Macaca mulatta LOC717946 U8 snoRNA-decapping enzyme

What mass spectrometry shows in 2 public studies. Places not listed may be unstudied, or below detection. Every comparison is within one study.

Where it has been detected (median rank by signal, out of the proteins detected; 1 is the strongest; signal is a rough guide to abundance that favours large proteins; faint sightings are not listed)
• kidney [no. 1000 of 5900 (1 study)]
• pituitary gland [no. 1500 of 7200 (1 study)]
• liver [no. 1300 of 4900 (1 study)]
• stomach [no. 1600 of 6600 (1 study)]
• ovary [no. 1400 of 4400 (1 study)]
• seminal plasma [no. 870 of 1600 (1 study)]
• hypothalamus [no. 1800 of 6100 (1 study)]
• uterus [no. 1600 of 4800 (1 study)]
• lung [no. 1800 of 6200 (1 study)]
• aortic arch [no. 1600 of 4800 (1 study)]
• femoral artery [no. 1400 of 3500 (1 study)]
• skeletal muscle [no. 1200 of 2000 (1 study)]
• spleen [no. 2100 of 6400 (1 study)]
• thymus [no. 2300 of 6800 (1 study)]
• frontal pole [no. 2300 of 6000 (1 study)]
• superior temporal gyrus [no. 2300 of 6000 (1 study)]
• ileocecum [no. 2200 of 5300 (1 study)]
• pancreas [no. 2300 of 5300 (1 study)]
• thyroid gland [no. 2200 of 5000 (1 study)]
• fallopian tube [no. 2800 of 6400 (1 study)]
• cecum [no. 2900 of 6500 (1 study)]
• duodenum [no. 2800 of 5900 (1 study)]
• carotid artery [no. 2400 of 4500 (1 study)]
• heart [no. 2100 of 3300 (1 study)]
• supramarginal gyrus [no. 3000 of 6200 (1 study)]
• hippocampus [no. 3000 of 5800 (1 study)]
• skin of back [no. 3600 of 5300 (1 study)]